MTX2 Metaxin 2, Gallus gallus

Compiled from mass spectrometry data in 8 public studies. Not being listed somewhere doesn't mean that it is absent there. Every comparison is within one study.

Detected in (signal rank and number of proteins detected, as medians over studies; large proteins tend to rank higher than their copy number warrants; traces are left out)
- midbrain	#1300 of 5800 (1 study)
- DT40 cells	#1300 of 5100 (2 studies, 1100 to 1400)
- liver	#1300 of 5300 (1 study)
- brain	#1900 of 6300 (1 study)
- embryonic fibroblasts	#1500 of 2300 (1 study)
- chondrogenic micromass culture	#2600 of 5900 (1 study)

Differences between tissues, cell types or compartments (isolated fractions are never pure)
- migrasomes (trypsin) vs cell body — Gallus gallus embryo cells — 2.6x higher (n=2)